## Igkv3-4 (Immunoglobulin kappa variable 3-4) in Mus musculus

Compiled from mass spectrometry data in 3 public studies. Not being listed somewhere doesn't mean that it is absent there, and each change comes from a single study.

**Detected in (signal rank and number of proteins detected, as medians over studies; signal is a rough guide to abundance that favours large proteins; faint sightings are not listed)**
- heart  rank 2600 of 5700 (2 studies, 1900 to 3400)
- spleen  rank 3300 of 8500 (2 studies, 2600 to 4100)
- lung  rank 4400 of 7900 (1 study)
- intestine  rank 5400 of 8000 (1 study)